Rattus norvegicus Kcna1, Potassium voltage-gated channel subfamily A member 1

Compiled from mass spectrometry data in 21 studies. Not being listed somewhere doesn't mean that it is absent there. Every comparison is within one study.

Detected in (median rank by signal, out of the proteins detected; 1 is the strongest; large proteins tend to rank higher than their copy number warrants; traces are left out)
* trigeminal ganglion	#730 of 4800 (1 study)
* spinal cord	#830 of 6200 (3 studies, 500 to 2700)
* cerebellum molecular layer	#1500 of 5100 (1 study)
* cerebellar white matter	#1500 of 4900 (1 study)
* spinal dorsal horn	#1100 of 1700 (1 study)
* brain	#1500 of 3200 (4 studies, 630 to 2100)
* hippocampus	#2000 of 4800 (7 studies, 1700 to 2800)
* neocortex	#1700 of 3300 (1 study)
* lateral septum	#2300 of 3800 (1 study)
* frontal cortex	#3300 of 6700 (1 study)
* cerebral cortex	#2700 of 3900 (1 study)
* medial amygdala	#3100 of 4500 (1 study)

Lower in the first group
* hippocampus of 8.5-month-old male rats | NHE6 knockout vs wild type | 1.5× (n=7)

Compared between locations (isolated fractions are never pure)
* Rattus norvegicus | testis vs liver, both fresh frozen | 4.3× higher (n=4)